# PF3D7_0614500 (60S ribosomal protein L19), Plasmodium falciparum

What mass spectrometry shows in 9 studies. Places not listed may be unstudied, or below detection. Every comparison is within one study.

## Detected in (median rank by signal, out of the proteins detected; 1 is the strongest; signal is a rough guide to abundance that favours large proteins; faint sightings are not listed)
gametocytes; rank 180 of 4300 (1 study)
cultured cells (Plasmodium falciparum with Homo sapiens); rank 180 of 2500 (1 study)
asexual blood stage (Plasmodium falciparum with Homo sapiens); rank 270 of 5900 (1 study)
cultured cells; rank 210 of 3500 (3 studies, 88 to 290)
stage V gametocytes; rank 430 of 2300 (1 study)

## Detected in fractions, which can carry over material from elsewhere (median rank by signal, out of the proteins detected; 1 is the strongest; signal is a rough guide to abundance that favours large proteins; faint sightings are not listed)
gametocytes, 25-35% sucrose fraction; rank 300 of 1600 (1 study)
gametocytes, 35-45% sucrose fraction; rank 420 of 1700 (1 study)
gametocytes, 45-60% sucrose fraction; rank 430 of 1700 (1 study)

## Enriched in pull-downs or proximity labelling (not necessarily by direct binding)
PfAP2-P-3HA pull-down vs control pull-down [anti-HA immunoprecipitates from Plasmodium falciparum DiCre clone II3 parasites in human erythrocytes at 16 h post-invasion]: 2.2x (n=3)
Md1-TurboID with biotin vs untagged wild type [streptavidin pull-downs from Plasmodium falciparum NF54 gametocytes]: quantified only in Md1-TurboID +biotin (n=3)